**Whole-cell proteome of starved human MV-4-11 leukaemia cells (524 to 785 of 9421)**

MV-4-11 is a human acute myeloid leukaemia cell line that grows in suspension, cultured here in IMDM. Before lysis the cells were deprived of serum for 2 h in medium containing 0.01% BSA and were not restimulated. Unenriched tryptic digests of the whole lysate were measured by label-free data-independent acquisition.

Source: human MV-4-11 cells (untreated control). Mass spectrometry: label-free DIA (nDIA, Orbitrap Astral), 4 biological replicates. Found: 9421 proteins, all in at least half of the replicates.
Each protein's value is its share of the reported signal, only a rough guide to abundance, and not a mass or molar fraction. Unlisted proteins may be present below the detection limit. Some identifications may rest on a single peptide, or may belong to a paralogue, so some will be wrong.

{"rank": 524, "gene": "PSMB2", "protein": "Proteasome subunit beta type-2", "share (%)": 0.037}
{"rank": 525, "gene": "ATP1A1", "protein": "Sodium/potassium-transporting ATPase subunit alpha-1", "share (%)": 0.037}
{"rank": 526, "gene": "TOMM40", "protein": "Mitochondrial import receptor subunit TOM40 homolog", "share (%)": 0.037}
{"rank": 527, "gene": "FDPS", "protein": "Farnesyl pyrophosphate synthase", "share (%)": 0.037}
{"rank": 528, "gene": "KHDRBS1", "protein": "KH domain-containing, RNA-binding, signal transduction-associated protein 1", "share (%)": 0.037}
{"rank": 529, "gene": "VAT1", "protein": "Synaptic vesicle membrane protein VAT-1 homolog", "share (%)": 0.037}
{"rank": 530, "gene": "SRP14", "protein": "Signal recognition particle 14 kDa protein", "share (%)": 0.037}
{"rank": 531, "gene": "RSL1D1", "protein": "Ribosomal L1 domain-containing protein 1", "share (%)": 0.037}
{"rank": 532, "gene": "PTPN6", "protein": "Tyrosine-protein phosphatase non-receptor type 6", "share (%)": 0.037}
{"rank": 533, "gene": "RNPEP", "protein": "Aminopeptidase B", "share (%)": 0.037}
{"rank": 534, "gene": "PFKP", "protein": "ATP-dependent 6-phosphofructokinase, platelet type", "share (%)": 0.036}
{"rank": 535, "gene": "ACTR3", "protein": "Actin-related protein 3", "share (%)": 0.036}
{"rank": 536, "gene": "HMGA1", "protein": "High mobility group protein HMG-I/HMG-Y", "share (%)": 0.036}
{"rank": 537, "gene": "PAFAH1B3", "protein": "Platelet-activating factor acetylhydrolase IB subunit alpha1", "share (%)": 0.036}
{"rank": 538, "gene": "EIF4H", "protein": "Eukaryotic translation initiation factor 4H", "share (%)": 0.036}
{"rank": 539, "gene": "HPRT1", "protein": "Hypoxanthine-guanine phosphoribosyltransferase", "share (%)": 0.036}
{"rank": 540, "gene": "GET3", "protein": "ATPase GET3", "share (%)": 0.036}
{"rank": 541, "gene": "ADH5", "protein": "Alcohol dehydrogenase class-3", "share (%)": 0.036}
{"rank": 542, "gene": "EIF3L", "protein": "Eukaryotic translation initiation factor 3 subunit L", "share (%)": 0.036}
{"rank": 543, "gene": "ARHGAP1", "protein": "Rho GTPase-activating protein 1", "share (%)": 0.036}
{"rank": 544, "gene": "PCNA", "protein": "Proliferating cell nuclear antigen", "share (%)": 0.036}
{"rank": 545, "gene": "SNU13", "protein": "NHP2-like protein 1", "share (%)": 0.036}
{"rank": 546, "gene": "ACADVL", "protein": "Very long-chain specific acyl-CoA dehydrogenase, mitochondrial", "share (%)": 0.036}
{"rank": 547, "gene": "SSRP1", "protein": "FACT complex subunit SSRP1", "share (%)": 0.036}
{"rank": 548, "gene": "FUBP1", "protein": "Far upstream element-binding protein 1", "share (%)": 0.035}
{"rank": 549, "gene": "JPT1", "protein": "Jupiter microtubule associated homolog 1", "share (%)": 0.035}
{"rank": 550, "gene": "TMSB10", "protein": "Thymosin beta-10", "share (%)": 0.035}
{"rank": 551, "gene": "RPL30", "protein": "Large ribosomal subunit protein eL30", "share (%)": 0.035}
{"rank": 552, "gene": "HNRNPAB", "protein": "Heterogeneous nuclear ribonucleoprotein A/B", "share (%)": 0.035}
{"rank": 553, "gene": "NHERF1", "protein": "Na(+)/H(+) exchange regulatory cofactor NHE-RF1", "share (%)": 0.035}
{"rank": 554, "gene": "TFRC", "protein": "Transferrin receptor protein 1", "share (%)": 0.035}
{"rank": 555, "gene": "ACTBL2", "protein": "Beta-actin-like protein 2", "share (%)": 0.035}
{"rank": 556, "gene": "AIFM1", "protein": "Apoptosis-inducing factor 1, mitochondrial", "share (%)": 0.035}
{"rank": 557, "gene": "SF3B1", "protein": "Splicing factor 3B subunit 1", "share (%)": 0.035}
{"rank": 558, "gene": "CBR1", "protein": "Carbonyl reductase [NADPH] 1", "share (%)": 0.035}
{"rank": 559, "gene": "BSG", "protein": "Basigin", "share (%)": 0.035}
{"rank": 560, "gene": "SH3BGRL", "protein": "Adapter SH3BGRL", "share (%)": 0.035}
{"rank": 561, "gene": "GLOD4", "protein": "Glyoxalase domain-containing protein 4", "share (%)": 0.035}
{"rank": 562, "gene": "EIF4G1", "protein": "Eukaryotic translation initiation factor 4 gamma 1", "share (%)": 0.035}
{"rank": 563, "gene": "CAPZA2", "protein": "F-actin-capping protein subunit alpha-2", "share (%)": 0.035}
{"rank": 564, "gene": "RCC2", "protein": "Protein RCC2", "share (%)": 0.035}
{"rank": 565, "gene": "RAB10", "protein": "Ras-related protein Rab-10", "share (%)": 0.034}
{"rank": 566, "gene": "PSMC5", "protein": "26S proteasome regulatory subunit 8", "share (%)": 0.034}
{"rank": 567, "gene": "ACO2", "protein": "Aconitate hydratase, mitochondrial", "share (%)": 0.034}
{"rank": 568, "gene": "MCM2", "protein": "DNA replication licensing factor MCM2", "share (%)": 0.034}
{"rank": 569, "gene": "EIF3I", "protein": "Eukaryotic translation initiation factor 3 subunit I", "share (%)": 0.034}
{"rank": 570, "gene": "PEPD", "protein": "Xaa-Pro dipeptidase", "share (%)": 0.034}
{"rank": 571, "gene": "SRSF9", "protein": "Serine/arginine-rich splicing factor 9", "share (%)": 0.034}
{"rank": 572, "gene": "NUTF2", "protein": "Nuclear transport factor 2", "share (%)": 0.034}
{"rank": 573, "gene": "ACAT1", "protein": "Acetyl-CoA acetyltransferase, mitochondrial", "share (%)": 0.034}
{"rank": 574, "gene": "HYOU1", "protein": "Hypoxia up-regulated protein 1", "share (%)": 0.034}
{"rank": 575, "gene": "CAPNS2", "protein": "Calpain small subunit 2", "share (%)": 0.034}
{"rank": 576, "gene": "NAP1L4", "protein": "Nucleosome assembly protein 1-like 4", "share (%)": 0.034}
{"rank": 577, "gene": "LAMP1", "protein": "Lysosome-associated membrane glycoprotein 1", "share (%)": 0.034}
{"rank": 578, "gene": "SCOC", "protein": "Short coiled-coil protein", "share (%)": 0.034}
{"rank": 579, "gene": "GARS1", "protein": "Glycine--tRNA ligase", "share (%)": 0.034}
{"rank": 580, "gene": "UBE2NL", "protein": "Putative ubiquitin-conjugating enzyme E2 N-like", "share (%)": 0.034}
{"rank": 581, "gene": "LSM3", "protein": "U6 snRNA-associated Sm-like protein LSm3", "share (%)": 0.034}
{"rank": 582, "gene": "GART", "protein": "Trifunctional purine biosynthetic protein adenosine-3", "share (%)": 0.034}
{"rank": 583, "gene": "PSME3", "protein": "Proteasome activator complex subunit 3", "share (%)": 0.034}
{"rank": 584, "gene": "RPL32", "protein": "Large ribosomal subunit protein eL32", "share (%)": 0.033}
{"rank": 585, "gene": "EIF3E", "protein": "Eukaryotic translation initiation factor 3 subunit E", "share (%)": 0.033}
{"rank": 586, "gene": "ETF1", "protein": "Eukaryotic peptide chain release factor subunit 1", "share (%)": 0.033}
{"rank": 587, "gene": "CMPK1", "protein": "UMP-CMP kinase", "share (%)": 0.033}
{"rank": 588, "gene": "AP1B1", "protein": "AP-1 complex subunit beta-1", "share (%)": 0.033}
{"rank": 589, "gene": "USP5", "protein": "Ubiquitin carboxyl-terminal hydrolase 5", "share (%)": 0.033}
{"rank": 590, "gene": "RPA1", "protein": "Replication protein A 70 kDa DNA-binding subunit", "share (%)": 0.033}
{"rank": 591, "gene": "RPS10", "protein": "Small ribosomal subunit protein eS10", "share (%)": 0.033}
{"rank": 592, "gene": "PSMD11", "protein": "26S proteasome non-ATPase regulatory subunit 11", "share (%)": 0.033}
{"rank": 593, "gene": "PRG2", "protein": "Bone marrow proteoglycan", "share (%)": 0.033}
{"rank": 594, "gene": "HSD17B4", "protein": "Peroxisomal multifunctional enzyme type 2", "share (%)": 0.033}
{"rank": 595, "gene": "TMEM109", "protein": "Voltage-gated monoatomic cation channel TMEM109", "share (%)": 0.033}
{"rank": 596, "gene": "TNPO1", "protein": "Transportin-1", "share (%)": 0.033}
{"rank": 597, "gene": "PYGL", "protein": "Glycogen phosphorylase, liver form", "share (%)": 0.033}
{"rank": 598, "gene": "SLC25A11", "protein": "Mitochondrial 2-oxoglutarate/malate carrier protein", "share (%)": 0.033}
{"rank": 599, "gene": "CYB5B", "protein": "Cytochrome b5 type B", "share (%)": 0.033}
{"rank": 600, "gene": "SF3B2", "protein": "Splicing factor 3B subunit 2", "share (%)": 0.033}
{"rank": 601, "gene": "ACOT7", "protein": "Cytosolic acyl coenzyme A thioester hydrolase", "share (%)": 0.033}
{"rank": 602, "gene": "HP1BP3", "protein": "Heterochromatin protein 1-binding protein 3", "share (%)": 0.033}
{"rank": 603, "gene": "HARS1", "protein": "Histidine--tRNA ligase, cytoplasmic", "share (%)": 0.033}
{"rank": 604, "gene": "RAP1B", "protein": "Ras-related protein Rap-1b", "share (%)": 0.033}
{"rank": 605, "gene": "TUBA4A", "protein": "Tubulin alpha-4A chain", "share (%)": 0.033}
{"rank": 606, "gene": "PAPSS2", "protein": "Bifunctional 3'-phosphoadenosine 5'-phosphosulfate synthase 2", "share (%)": 0.032}
{"rank": 607, "gene": "BUB3", "protein": "Mitotic checkpoint protein BUB3", "share (%)": 0.032}
{"rank": 608, "gene": "SEPTIN7", "protein": "Septin-7", "share (%)": 0.032}
{"rank": 609, "gene": "PFDN2", "protein": "Prefoldin subunit 2", "share (%)": 0.032}
{"rank": 610, "gene": "ATAD3A", "protein": "ATPase family AAA domain-containing protein 3A", "share (%)": 0.032}
{"rank": 611, "gene": "PFDN1", "protein": "Prefoldin subunit 1", "share (%)": 0.032}
{"rank": 612, "gene": "CAD", "protein": "Multifunctional protein CAD", "share (%)": 0.032}
{"rank": 613, "gene": "TOP2B", "protein": "DNA topoisomerase 2-beta", "share (%)": 0.032}
{"rank": 614, "gene": "CDK1", "protein": "Cyclin-dependent kinase 1", "share (%)": 0.032}
{"rank": 615, "gene": "RAD23B", "protein": "UV excision repair protein RAD23 homolog B", "share (%)": 0.032}
{"rank": 616, "gene": "FARSA", "protein": "Phenylalanine--tRNA ligase alpha subunit", "share (%)": 0.032}
{"rank": 617, "gene": "SCP2", "protein": "Sterol carrier protein 2", "share (%)": 0.032}
{"rank": 618, "gene": "DDX3X", "protein": "ATP-dependent RNA helicase DDX3X", "share (%)": 0.032}
{"rank": 619, "gene": "RPL37A", "protein": "Large ribosomal subunit protein eL43", "share (%)": 0.032}
{"rank": 620, "gene": "LDHAL6B", "protein": "L-lactate dehydrogenase A-like 6B", "share (%)": 0.032}
{"rank": 621, "gene": "MCM5", "protein": "DNA replication licensing factor MCM5", "share (%)": 0.032}
{"rank": 622, "gene": "EIF5", "protein": "Eukaryotic translation initiation factor 5", "share (%)": 0.032}
{"rank": 623, "gene": "CPSF6", "protein": "Cleavage and polyadenylation specificity factor subunit 6", "share (%)": 0.032}
{"rank": 624, "gene": "APMAP", "protein": "Adipocyte plasma membrane-associated protein", "share (%)": 0.032}
{"rank": 625, "gene": "ARHGAP31", "protein": "Rho GTPase-activating protein 31", "share (%)": 0.031}
{"rank": 626, "gene": "DHX15", "protein": "ATP-dependent RNA helicase DHX15", "share (%)": 0.031}
{"rank": 627, "gene": "MRPS27", "protein": "Small ribosomal subunit protein mS27", "share (%)": 0.031}
{"rank": 628, "gene": "SRPRB", "protein": "Signal recognition particle receptor subunit beta", "share (%)": 0.031}
{"rank": 629, "gene": "XPO1", "protein": "Exportin-1", "share (%)": 0.031}
{"rank": 630, "gene": "KIF5C", "protein": "Kinesin heavy chain isoform 5C", "share (%)": 0.031}
{"rank": 631, "gene": "PDCD4", "protein": "Programmed cell death protein 4", "share (%)": 0.031}
{"rank": 632, "gene": "RTN3", "protein": "Reticulon-3", "share (%)": 0.031}
{"rank": 633, "gene": "SNRPGP15", "protein": "Putative small nuclear ribonucleoprotein G-like protein 15", "share (%)": 0.031}
{"rank": 634, "gene": "RAB3D", "protein": "Ras-related protein Rab-3D", "share (%)": 0.031}
{"rank": 635, "gene": "GLRX3", "protein": "Glutaredoxin-3", "share (%)": 0.031}
{"rank": 636, "gene": "CSNK2A1", "protein": "Casein kinase II subunit alpha", "share (%)": 0.031}
{"rank": 637, "gene": "RALY", "protein": "RNA-binding protein Raly", "share (%)": 0.031}
{"rank": 638, "gene": "TARS1", "protein": "Threonine--tRNA ligase 1, cytoplasmic", "share (%)": 0.031}
{"rank": 639, "gene": "ALOX5AP", "protein": "Arachidonate 5-lipoxygenase-activating protein", "share (%)": 0.031}
{"rank": 640, "gene": "IPO7", "protein": "Importin-7", "share (%)": 0.031}
{"rank": 641, "gene": "EIF3F", "protein": "Eukaryotic translation initiation factor 3 subunit F", "share (%)": 0.031}
{"rank": 642, "gene": "RAC2", "protein": "Ras-related C3 botulinum toxin substrate 2", "share (%)": 0.03}
{"rank": 643, "gene": "VPS4B", "protein": "Vacuolar protein sorting-associated protein 4B", "share (%)": 0.03}
{"rank": 644, "gene": "G3BP2", "protein": "Ras GTPase-activating protein-binding protein 2", "share (%)": 0.03}
{"rank": 645, "gene": "RAB6B", "protein": "Ras-related protein Rab-6B", "share (%)": 0.03}
{"rank": 646, "gene": "ELOB", "protein": "Elongin-B", "share (%)": 0.03}
{"rank": 647, "gene": "COPB2", "protein": "Coatomer subunit beta'", "share (%)": 0.03}
{"rank": 648, "gene": "SRSF2", "protein": "Serine/arginine-rich splicing factor 2", "share (%)": 0.03}
{"rank": 649, "gene": "MAT2B", "protein": "Methionine adenosyltransferase 2 subunit beta", "share (%)": 0.03}
{"rank": 650, "gene": "DDX6", "protein": "Probable ATP-dependent RNA helicase DDX6", "share (%)": 0.03}
{"rank": 651, "gene": "SERPINB8", "protein": "Serpin B8", "share (%)": 0.03}
{"rank": 652, "gene": "RAD23A", "protein": "UV excision repair protein RAD23 homolog A", "share (%)": 0.03}
{"rank": 653, "gene": "QARS1", "protein": "Glutamine--tRNA ligase", "share (%)": 0.03}
{"rank": 654, "gene": "IDH1", "protein": "Isocitrate dehydrogenase [NADP] cytoplasmic", "share (%)": 0.03}
{"rank": 655, "gene": "MRPL12", "protein": "Large ribosomal subunit protein bL12m", "share (%)": 0.03}
{"rank": 656, "gene": "EPRS1", "protein": "Bifunctional glutamate/proline--tRNA ligase", "share (%)": 0.03}
{"rank": 657, "gene": "SUPT16H", "protein": "FACT complex subunit SPT16", "share (%)": 0.03}
{"rank": 658, "gene": "GALK1", "protein": "Galactokinase", "share (%)": 0.03}
{"rank": 659, "gene": "EIF2S3", "protein": "Eukaryotic translation initiation factor 2 subunit 3", "share (%)": 0.03}
{"rank": 660, "gene": "INPP4B", "protein": "Inositol polyphosphate 4-phosphatase type II", "share (%)": 0.03}
{"rank": 661, "gene": "PUF60", "protein": "Poly(U)-binding-splicing factor PUF60", "share (%)": 0.03}
{"rank": 662, "gene": "HSD17B10", "protein": "3-hydroxyacyl-CoA dehydrogenase type-2", "share (%)": 0.03}
{"rank": 663, "gene": "IPO5", "protein": "Importin-5", "share (%)": 0.03}
{"rank": 664, "gene": "RANBP1", "protein": "Ran-specific GTPase-activating protein", "share (%)": 0.03}
{"rank": 665, "gene": "SDHA", "protein": "Succinate dehydrogenase [ubiquinone] flavoprotein subunit, mitochondrial", "share (%)": 0.03}
{"rank": 666, "gene": "NDUFA8", "protein": "NADH dehydrogenase [ubiquinone] 1 alpha subcomplex subunit 8", "share (%)": 0.03}
{"rank": 667, "gene": "EIF3K", "protein": "Eukaryotic translation initiation factor 3 subunit K", "share (%)": 0.03}
{"rank": 668, "gene": "PSMB3", "protein": "Proteasome subunit beta type-3", "share (%)": 0.029}
{"rank": 669, "gene": "H1-10", "protein": "Histone H1.10", "share (%)": 0.029}
{"rank": 670, "gene": "DNM3", "protein": "Dynamin-3", "share (%)": 0.029}
{"rank": 671, "gene": "UBE2K", "protein": "Ubiquitin-conjugating enzyme E2 K", "share (%)": 0.029}
{"rank": 672, "gene": "MRTO4", "protein": "mRNA turnover protein 4 homolog", "share (%)": 0.029}
{"rank": 673, "gene": "HNRNPUL1", "protein": "Heterogeneous nuclear ribonucleoprotein U-like protein 1", "share (%)": 0.029}
{"rank": 674, "gene": "ANXA11", "protein": "Annexin A11", "share (%)": 0.029}
{"rank": 675, "gene": "EIF4B", "protein": "Eukaryotic translation initiation factor 4B", "share (%)": 0.029}
{"rank": 676, "gene": "ATP1B3", "protein": "Sodium/potassium-transporting ATPase subunit beta-3", "share (%)": 0.029}
{"rank": 677, "gene": "PSMC6", "protein": "26S proteasome regulatory subunit 10B", "share (%)": 0.029}
{"rank": 678, "gene": "ARPC5L", "protein": "Actin-related protein 2/3 complex subunit 5-like protein", "share (%)": 0.029}
{"rank": 679, "gene": "CLTA", "protein": "Clathrin light chain A", "share (%)": 0.029}
{"rank": 680, "gene": "SARNP", "protein": "SAP domain-containing ribonucleoprotein", "share (%)": 0.029}
{"rank": 681, "gene": "EIF3H", "protein": "Eukaryotic translation initiation factor 3 subunit H", "share (%)": 0.029}
{"rank": 682, "gene": "ADK", "protein": "Adenosine kinase", "share (%)": 0.029}
{"rank": 683, "gene": "VCL", "protein": "Vinculin", "share (%)": 0.029}
{"rank": 684, "gene": "ECHS1", "protein": "Enoyl-CoA hydratase, mitochondrial", "share (%)": 0.029}
{"rank": 685, "gene": "RPS27", "protein": "Small ribosomal subunit protein eS27", "share (%)": 0.029}
{"rank": 686, "gene": "COMT", "protein": "Catechol O-methyltransferase", "share (%)": 0.029}
{"rank": 687, "gene": "SEC22B", "protein": "Vesicle-trafficking protein SEC22b", "share (%)": 0.029}
{"rank": 688, "gene": "API5", "protein": "Apoptosis inhibitor 5", "share (%)": 0.029}
{"rank": 689, "gene": "PSMD4", "protein": "26S proteasome non-ATPase regulatory subunit 4", "share (%)": 0.029}
{"rank": 690, "gene": "EIF4E", "protein": "Eukaryotic translation initiation factor 4E", "share (%)": 0.029}
{"rank": 691, "gene": "LARS1", "protein": "Leucine--tRNA ligase, cytoplasmic", "share (%)": 0.029}
{"rank": 692, "gene": "SNRNP70", "protein": "U1 small nuclear ribonucleoprotein 70 kDa", "share (%)": 0.029}
{"rank": 693, "gene": "RPS15", "protein": "Small ribosomal subunit protein uS19", "share (%)": 0.028}
{"rank": 694, "gene": "DYNLL1", "protein": "Dynein light chain 1, cytoplasmic", "share (%)": 0.028}
{"rank": 695, "gene": "KARS1", "protein": "Lysine--tRNA ligase", "share (%)": 0.028}
{"rank": 696, "gene": "TPD52L2", "protein": "Tumor protein D54", "share (%)": 0.028}
{"rank": 697, "gene": "EFHD2", "protein": "EF-hand domain-containing protein D2", "share (%)": 0.028}
{"rank": 698, "gene": "HNRNPR", "protein": "Heterogeneous nuclear ribonucleoprotein R", "share (%)": 0.028}
{"rank": 699, "gene": "MYDGF", "protein": "Myeloid-derived growth factor", "share (%)": 0.028}
{"rank": 700, "gene": "MCM6", "protein": "DNA replication licensing factor MCM6", "share (%)": 0.028}
{"rank": 701, "gene": "PDCD6IP", "protein": "Programmed cell death 6-interacting protein", "share (%)": 0.028}
{"rank": 702, "gene": "PLEC", "protein": "Plectin", "share (%)": 0.028}
{"rank": 703, "gene": "TIA1", "protein": "Cytotoxic granule associated RNA binding protein TIA1", "share (%)": 0.028}
{"rank": 704, "gene": "PSMD14", "protein": "26S proteasome non-ATPase regulatory subunit 14", "share (%)": 0.028}
{"rank": 705, "gene": "GTF2I", "protein": "General transcription factor II-I", "share (%)": 0.028}
{"rank": 706, "gene": "RPS10P5", "protein": "Putative ribosomal protein eS10-like", "share (%)": 0.028}
{"rank": 707, "gene": "EIF2S1", "protein": "Eukaryotic translation initiation factor 2 subunit 1", "share (%)": 0.028}
{"rank": 708, "gene": "PAFAH1B1", "protein": "Platelet-activating factor acetylhydrolase IB subunit beta", "share (%)": 0.028}
{"rank": 709, "gene": "PSMD2", "protein": "26S proteasome non-ATPase regulatory subunit 2", "share (%)": 0.028}
{"rank": 710, "gene": "TPT1", "protein": "Translationally-controlled tumor protein", "share (%)": 0.028}
{"rank": 711, "gene": "CBX5", "protein": "Chromobox protein homolog 5", "share (%)": 0.028}
{"rank": 712, "gene": "RPLP1", "protein": "Large ribosomal subunit protein P1", "share (%)": 0.028}
{"rank": 713, "gene": "COPE", "protein": "Coatomer subunit epsilon", "share (%)": 0.028}
{"rank": 714, "gene": "EIF5B", "protein": "Eukaryotic translation initiation factor 5B", "share (%)": 0.028}
{"rank": 715, "gene": "MCM3", "protein": "DNA replication licensing factor MCM3", "share (%)": 0.028}
{"rank": 716, "gene": "PAK2", "protein": "Serine/threonine-protein kinase PAK 2", "share (%)": 0.028}
{"rank": 717, "gene": "TOR1AIP1", "protein": "Torsin-1A-interacting protein 1", "share (%)": 0.027}
{"rank": 718, "gene": "RAB5C", "protein": "Ras-related protein Rab-5C", "share (%)": 0.027}
{"rank": 719, "gene": "AIMP2", "protein": "Aminoacyl tRNA synthase complex-interacting multifunctional protein 2", "share (%)": 0.027}
{"rank": 720, "gene": "PRPF8", "protein": "Pre-mRNA-processing-splicing factor 8", "share (%)": 0.027}
{"rank": 721, "gene": "SEC31A", "protein": "Protein transport protein Sec31A", "share (%)": 0.027}
{"rank": 722, "gene": "BZW2", "protein": "eIF5-mimic protein 1", "share (%)": 0.027}
{"rank": 723, "gene": "PSMC1", "protein": "26S proteasome regulatory subunit 4", "share (%)": 0.027}
{"rank": 724, "gene": "PSMD1", "protein": "26S proteasome non-ATPase regulatory subunit 1", "share (%)": 0.027}
{"rank": 725, "gene": "SAFB2", "protein": "Scaffold attachment factor B2", "share (%)": 0.027}
{"rank": 726, "gene": "NUDC", "protein": "Nuclear migration protein nudC", "share (%)": 0.027}
{"rank": 727, "gene": "PDAP1", "protein": "28 kDa heat- and acid-stable phosphoprotein", "share (%)": 0.027}
{"rank": 728, "gene": "YWHAH", "protein": "14-3-3 protein eta", "share (%)": 0.027}
{"rank": 729, "gene": "NASP", "protein": "Nuclear autoantigenic sperm protein", "share (%)": 0.027}
{"rank": 730, "gene": "EIF1B", "protein": "Eukaryotic translation initiation factor 1b", "share (%)": 0.027}
{"rank": 731, "gene": "AARS1", "protein": "Alanine--tRNA ligase, cytoplasmic", "share (%)": 0.027}
{"rank": 732, "gene": "DTYMK", "protein": "Thymidylate kinase", "share (%)": 0.027}
{"rank": 733, "gene": "DYNC1H1", "protein": "Cytoplasmic dynein 1 heavy chain 1", "share (%)": 0.027}
{"rank": 734, "gene": "AIMP1", "protein": "Aminoacyl tRNA synthase complex-interacting multifunctional protein 1", "share (%)": 0.027}
{"rank": 735, "gene": "STRAP", "protein": "Serine-threonine kinase receptor-associated protein", "share (%)": 0.027}
{"rank": 736, "gene": "ACAT2", "protein": "Acetyl-CoA acetyltransferase, cytosolic", "share (%)": 0.027}
{"rank": 737, "gene": "SSR4", "protein": "Translocon-associated protein subunit delta", "share (%)": 0.027}
{"rank": 738, "gene": "MCM7", "protein": "DNA replication licensing factor MCM7", "share (%)": 0.027}
{"rank": 739, "gene": "NUP93", "protein": "Nuclear pore complex protein Nup93", "share (%)": 0.027}
{"rank": 740, "gene": "PFDN6", "protein": "Prefoldin subunit 6", "share (%)": 0.027}
{"rank": 741, "gene": "HNRNPH3", "protein": "Heterogeneous nuclear ribonucleoprotein H3", "share (%)": 0.027}
{"rank": 742, "gene": "RHOG", "protein": "Rho-related GTP-binding protein RhoG", "share (%)": 0.027}
{"rank": 743, "gene": "PGAM5", "protein": "Serine/threonine-protein phosphatase PGAM5, mitochondrial", "share (%)": 0.027}
{"rank": 744, "gene": "RTCB", "protein": "RNA-splicing ligase RtcB homolog", "share (%)": 0.027}
{"rank": 745, "gene": "SPCS2", "protein": "Signal peptidase complex subunit 2", "share (%)": 0.027}
{"rank": 746, "gene": "NPEPPS", "protein": "Puromycin-sensitive aminopeptidase", "share (%)": 0.027}
{"rank": 747, "gene": "HNRNPA0", "protein": "Heterogeneous nuclear ribonucleoprotein A0", "share (%)": 0.027}
{"rank": 748, "gene": "DNM2", "protein": "Dynamin-2", "share (%)": 0.027}
{"rank": 749, "gene": "ME2", "protein": "NAD-dependent malic enzyme, mitochondrial", "share (%)": 0.027}
{"rank": 750, "gene": "ADSL", "protein": "Adenylosuccinate lyase", "share (%)": 0.027}
{"rank": 751, "gene": "SRI", "protein": "Sorcin", "share (%)": 0.026}
{"rank": 752, "gene": "COLGALT1", "protein": "Procollagen galactosyltransferase 1", "share (%)": 0.026}
{"rank": 753, "gene": "ADSS2", "protein": "Adenylosuccinate synthetase isozyme 2", "share (%)": 0.026}
{"rank": 754, "gene": "TBCB", "protein": "Tubulin-folding cofactor B", "share (%)": 0.026}
{"rank": 755, "gene": "MAP4", "protein": "Microtubule-associated protein 4", "share (%)": 0.026}
{"rank": 756, "gene": "TXNL1", "protein": "Thioredoxin-like protein 1", "share (%)": 0.026}
{"rank": 757, "gene": "UBE2M", "protein": "NEDD8-conjugating enzyme Ubc12", "share (%)": 0.026}
{"rank": 758, "gene": "UBE2N", "protein": "Ubiquitin-conjugating enzyme E2 N", "share (%)": 0.026}
{"rank": 759, "gene": "VPS26A", "protein": "Vacuolar protein sorting-associated protein 26A", "share (%)": 0.026}
{"rank": 760, "gene": "NDUFV2", "protein": "NADH dehydrogenase [ubiquinone] flavoprotein 2, mitochondrial", "share (%)": 0.026}
{"rank": 761, "gene": "NANS", "protein": "N-acetylneuraminate-9-phosphate synthase", "share (%)": 0.026}
{"rank": 762, "gene": "TARDBP", "protein": "TAR DNA-binding protein 43", "share (%)": 0.026}
{"rank": 763, "gene": "HADH", "protein": "Hydroxyacyl-coenzyme A dehydrogenase, mitochondrial", "share (%)": 0.026}
{"rank": 764, "gene": "DDX1", "protein": "ATP-dependent RNA helicase DDX1", "share (%)": 0.026}
{"rank": 765, "gene": "HMGN1", "protein": "Non-histone chromosomal protein HMG-14", "share (%)": 0.026}
{"rank": 766, "gene": "EIF3M", "protein": "Eukaryotic translation initiation factor 3 subunit M", "share (%)": 0.026}
{"rank": 767, "gene": "DDX50", "protein": "ATP-dependent RNA helicase DDX50", "share (%)": 0.026}
{"rank": 768, "gene": "EIF3D", "protein": "Eukaryotic translation initiation factor 3 subunit D", "share (%)": 0.026}
{"rank": 769, "gene": "HNRNPUL2", "protein": "Heterogeneous nuclear ribonucleoprotein U-like protein 2", "share (%)": 0.026}
{"rank": 770, "gene": "MTPN", "protein": "Myotrophin", "share (%)": 0.026}
{"rank": 771, "gene": "P4HA1", "protein": "Prolyl 4-hydroxylase subunit alpha-1", "share (%)": 0.026}
{"rank": 772, "gene": "MCM4", "protein": "DNA replication licensing factor MCM4", "share (%)": 0.026}
{"rank": 773, "gene": "AP2A1", "protein": "AP-2 complex subunit alpha-1", "share (%)": 0.026}
{"rank": 774, "gene": "PSME2", "protein": "Proteasome activator complex subunit 2", "share (%)": 0.026}
{"rank": 775, "gene": "BZW1", "protein": "eIF5-mimic protein 2", "share (%)": 0.026}
{"rank": 776, "gene": "SEPTIN9", "protein": "Septin-9", "share (%)": 0.026}
{"rank": 777, "gene": "PSPC1", "protein": "Paraspeckle component 1", "share (%)": 0.026}
{"rank": 778, "gene": "AHSA1", "protein": "Activator of 90 kDa heat shock protein ATPase homolog 1", "share (%)": 0.026}
{"rank": 779, "gene": "SFN", "protein": "14-3-3 protein sigma", "share (%)": 0.026}
{"rank": 780, "gene": "EHD3", "protein": "EH domain-containing protein 3", "share (%)": 0.026}
{"rank": 781, "gene": "SDHB", "protein": "Succinate dehydrogenase [ubiquinone] iron-sulfur subunit, mitochondrial", "share (%)": 0.026}
{"rank": 782, "gene": "HACD3", "protein": "Very-long-chain (3R)-3-hydroxyacyl-CoA dehydratase 3", "share (%)": 0.026}
{"rank": 783, "gene": "GGH", "protein": "Gamma-glutamyl hydrolase", "share (%)": 0.026}
{"rank": 784, "gene": "CCAR2", "protein": "Cell cycle and apoptosis regulator protein 2", "share (%)": 0.026}
{"rank": 785, "gene": "ATP5MF", "protein": "ATP synthase F(0) complex subunit f, mitochondrial", "share (%)": 0.025}